Cricetulus griseus Fam3c FAM3 metabolism regulating signaling molecule C [G3IDN7]

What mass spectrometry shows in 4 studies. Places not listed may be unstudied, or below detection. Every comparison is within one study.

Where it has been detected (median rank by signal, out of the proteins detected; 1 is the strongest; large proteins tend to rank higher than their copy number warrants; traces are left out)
- CHO-K1GS cells  no. 2300 of 4700 (1 study)
- CHO-K1 cells  no. 2700 of 5000 (2 studies, 2200 to 3200)

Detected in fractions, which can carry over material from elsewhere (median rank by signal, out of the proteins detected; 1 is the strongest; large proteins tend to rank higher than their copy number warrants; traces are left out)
- CHO-K1 cells, culture medium  no. 5 of 100 (1 study)
- CHO cells, culture medium  no. 180 of 1400 (1 study)

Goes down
- stationary phase (168 h) vs exponential growth phase (96 h) — non-antibody-producing CHO-K1GS cells grown in shake-flask culture — 2-fold (n=4)

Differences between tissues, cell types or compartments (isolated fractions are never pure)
- small extracellular vesicles vs soluble host cell protein, logarithmic phase — Cricetulus griseus CHO-K1 cells — quantified only in HCP log phase (n=2)
- small extracellular vesicles vs soluble host cell protein, late death phase — Cricetulus griseus CHO-K1 cells — quantified only in HCP late death (n=2)